# ppsC Phenolphthiocerol/phthiocerol polyketide synthase subunit C in Mycobacterium tuberculosis

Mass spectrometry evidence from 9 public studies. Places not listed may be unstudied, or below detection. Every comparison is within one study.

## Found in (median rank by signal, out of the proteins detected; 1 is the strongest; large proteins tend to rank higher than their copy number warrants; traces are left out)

  cultured cells  no. 330 of 2000 (8 studies, middle half 180 to 430)

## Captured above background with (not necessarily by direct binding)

  TB15.3 pull-down vs FLAG control [anti-FLAG pull-downs from Mycobacterium tuberculosis H37Rv]: 13x (n=3)
  mutant TB15.3 pull-down vs FLAG control [anti-FLAG pull-downs from Mycobacterium tuberculosis H37Rv]: 4.9x (n=3)